## Trypanosoma brucei Cytoplasmic dynein 2 heavy chain (DYNC2H1), putative (Tb927.4.560)

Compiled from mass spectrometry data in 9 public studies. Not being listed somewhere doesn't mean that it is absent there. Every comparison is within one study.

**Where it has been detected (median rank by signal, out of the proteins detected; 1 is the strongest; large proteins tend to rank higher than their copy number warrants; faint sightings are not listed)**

bloodstream form | #130 of 3900 (1 study)
cultured cells | #390 of 3600 (6 studies, 170 to 2000)
bloodstream-form parasites (Trypanosoma brucei brucei with Mus musculus) | #580 of 5300 (1 study)

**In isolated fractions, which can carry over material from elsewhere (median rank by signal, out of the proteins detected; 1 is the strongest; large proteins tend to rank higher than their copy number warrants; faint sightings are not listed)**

cultured cells, mitochondria-enriched fraction | #540 of 3000 (1 study)